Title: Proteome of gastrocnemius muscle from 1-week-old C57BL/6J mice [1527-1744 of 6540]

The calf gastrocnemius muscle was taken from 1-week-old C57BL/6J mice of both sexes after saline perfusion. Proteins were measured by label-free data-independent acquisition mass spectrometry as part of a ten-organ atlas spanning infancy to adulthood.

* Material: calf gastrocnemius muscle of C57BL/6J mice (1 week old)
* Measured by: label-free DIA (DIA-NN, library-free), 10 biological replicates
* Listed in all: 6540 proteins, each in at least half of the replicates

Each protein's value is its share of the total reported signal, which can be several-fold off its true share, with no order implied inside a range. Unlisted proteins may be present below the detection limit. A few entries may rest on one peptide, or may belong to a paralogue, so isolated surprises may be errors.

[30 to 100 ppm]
* Abce1 [P61222]
* Acad9 [Q8JZN5]
* Aco1 [P28271]
* Add3 [Q9QYB5]
* Aebp1 [Q640N1]
* Afg3l2 [Q8JZQ2]
* Akr1b10 [G5E895]
* Akt1 [P31750]
* Aldh1a1 [P24549]
* Ambp [Q07456]
* Anxa7 [Q07076]
* Aoc3 [O70423]
* Ap2a2 [P17427]
* Asph [Q8BSY0]
* Atg3 [Q9CPX6]
* Atp4a [Q64436]
* Atp6ap1 [Q9R1Q9]
* Atp6v1b2 [P62814]
* Atp6v1f [Q9D1K2]
* Atxn10 [P28658]
* Atxn2l [Q7TQH0]
* Auh [Q9JLZ3]
* B2m [P01887]
* Bub3 [Q9WVA3]
* Ca2 [P00920]
* Calb2 [Q08331]
* Cav2 [Q9WVC3]
* Ccdc43 [Q9CR29]
* Cd248 [Q91V98]
* Cdc34 [Q8CFI2]
* Celf2 [Q9Z0H4]
* Cfd [P03953]
* Chchd4 [Q8VEA4]
* Chmp1a [Q921W0]
* Chp1 [P61022]
* Cisd1 [Q91WS0]
* Clip1 [Q922J3]
* Cnn2 [Q08093]
* Cnpy4 [Q8BQ47]
* Coa3 [Q9D2R6]
* Col2a1 [P28481]
* Col5a1 [O88207]
* Commd9 [Q8K2Q0]
* Cope [O89079]
* Cops2 [P61202]
* Cops4 [O88544]
* Cops6 [O88545]
* Cops8 [Q8VBV7]
* Cpsf6 [Q6NVF9]
* Cr1l [Q64735]
* Crk [Q64010]
* Ctnnd1 [P30999]
* Cxadr [P97792]
* Cyfip1 [Q7TMB8]
* Ddx17 [Q501J6]
* Dhx15 [O35286]
* Dpp3 [Q99KK7]
* Dync1i2 [O88487]
* Dync1li1 [Q8R1Q8]
* Dync2i1 [Q8C761]
* Dynll1 [P63168]
* Ecpas [Q6PDI5]
* Eif1ax [Q8BMJ3]
* Eif2a [Q8BJW6]
* Eif3d [O70194]
* Eif3h [Q91WK2]
* Eif3i [Q9QZD9]
* Eif3m [Q99JX4]
* Emd [O08579]
* Endog [O08600]
* Entpd2 [O55026]
* Esyt1 [Q3U7R1]
* Fam193b [Q3U2K0]
* Fis1 [Q9CQ92]
* Fundc2 [Q9D6K8]
* Gal3st2 [Q6XQH0]
* Galk1 [Q9R0N0]
* Get3 [O54984]
* Ggt6 [Q6PDE7]
* Gimap4 [Q99JY3]
* Glipr2 [Q9CYL5]
* Glrx [Q9QUH0]
* Gnas [Q6R0H7]
* Gng11 [P61953]
* Gpd2 [Q64521]
* Gps1 [Q99LD4]
* Gspt1 [Q8R050]
* Hacd1 [Q9QY80]
* Hk1 [P17710]
* Hk2 [O08528]
* Hm13 [Q9D8V0]
* Hnrnph2 [P70333]
* Hnrnpr [Q8VHM5]
* Hook3 [Q8BUK6]
* Iars1 [Q8BU30]
* Ibtk [Q6ZPR6]
* Idi1 [P58044]
* Igkv5-39 [A0A075B5M7]
* Ikbip [Q9DBZ1]
* Ilf3 [Q9Z1X4]
* Impa1 [O55023]
* Ipo7 [Q9EPL8]
* Itga1 [Q3V3R4]
* Itih2 [Q61703]
* Lbr [Q3U9G9]
* Llgl1 [Q80Y17]
* Lonp1 [Q8CGK3]
* Lrp1 [Q91ZX7]
* Lta4h [P24527]
* Macf1 [Q9QXZ0]
* Mast1 [Q9R1L5]
* Matn1 [P51942]
* Mcee [Q9D1I5]
* Mesd [Q9ERE7]
* Mrc1 [Q61830]
* Mrc2 [Q64449]
* Mrpl17 [Q9D8P4]
* Mrpl43 [Q99N89]
* Mrpl50 [Q8VDT9]
* Msi2 [Q920Q6]
* Mtap [Q9CQ65]
* Muc16 [A0A140LJ72]
* Muc6 [Q80T03]
* Mxra7 [Q9CZH7]
* Mylk2 [Q8VCR8]
* Myo1c [Q9WTI7]
* Myo1d [Q5SYD0]
* Myom3 [A2ABU4]
* Nans [Q99J77]
* Napg [Q9CWZ7]
* Nfix [P70257]
* Nit2 [Q9JHW2]
* Ntmt1 [Q8R2U4]
* Nudt21 [Q9CQF3]
* Nup85 [Q8R480]
* Ostc [Q78XF5]
* Pak2 [Q8CIN4]
* Pbdc1 [Q9D0B6]
* Pdcd6 [P12815]
* Pepd [Q11136]
* Pfkp [Q9WUA3]
* Pitpna [P53810]
* Plaat3 [Q8R3U1]
* Pmm2 [Q9Z2M7]
* Pnn [O35691]
* Ppm1g [Q61074]
* Pqbp1 [Q91VJ5]
* Prepl [Q8C167]
* Prmt5 [Q8CIG8]
* Prrc1 [Q3UPH1]
* Prrc2c [Q3TLH4]
* Psat1 [Q99K85]
* Ptbp2 [Q91Z31]
* Ptp4a1 [Q63739]
* Ptpa [P58389]
* Pvr [Q8K094]
* Pycard [Q9EPB4]
* Pycr3 [Q9DCC4]
* Pygb [Q8CI94]
* Uncharacterized protein C15orf39 homolog (Q3TEI4)
* Qars1 [Q8BML9]
* Rab35 [Q6PHN9]
* Raly [Q64012]
* Rbm14 [Q8C2Q3]
* Rbm39 [Q8VH51]
* Rcn2 [Q8BP92]
* Rer1 [Q9CQU3]
* Rhoc [Q62159]
* Rpl22l1 [Q9D7S7]
* Rps27l [Q6ZWY3]
* S100a8 [P27005]
* Sae1 [Q9R1T2]
* Sec13 [Q9D1M0]
* Septin9 [Q80UG5]
* Serf2 [P84102]
* Setd7 [Q8VHL1]
* Sf3b5 [Q923D4]
* Slc25a28 [Q8R0Z5]
* Slc2a4 [P14142]
* Slc3a2 [P10852]
* Slc44a2 [Q8BY89]
* Slc44a3 [Q921V7]
* Smim20 [D3Z7Q2]
* Sntb1 [Q99L88]
* Sntb2 [Q61235]
* Srrm1 [Q52KI8]
* Srrt [Q99MR6]
* Strn3 [Q9ERG2]
* Suclg2 [Q9Z2I8]
* Sync [Q9EPM5]
* Syngr2 [O55101]
* Tars1 [Q9D0R2]
* Timm8b [P62077]
* Tm9sf3 [Q9ET30]
* Tnc [Q80YX1]
* Tns1 [E9Q0S6]
* Tpp2 [Q64514]
* Trap1 [Q9CQN1]
* Trip10 [Q8CJ53]
* Tsc22d3 [Q9Z2S7]
* Tsfm [Q9CZR8]
* Tubg1 [P83887]
* Ube2r2 [Q6ZWZ2]
* Ube3a [O08759]
* Ubtf [P25976]
* Uchl5 [Q9WUP7]
* Ufc1 [Q9CR09]
* Umod [Q91X17]
* Uqcc2 [Q9CQY6]
* Usp14 [Q9JMA1]
* Vars1 [Q9Z1Q9]
* Vkorc1 [Q9CRC0]
* Vmn1r227 [A0A3B2W3R4]
* Vps26a [P40336]
* Vps29 [Q9QZ88]
* Vps4a [Q8VEJ9]
* Wasf2 [Q8BH43]
* Zdbf2 [Q5SS00]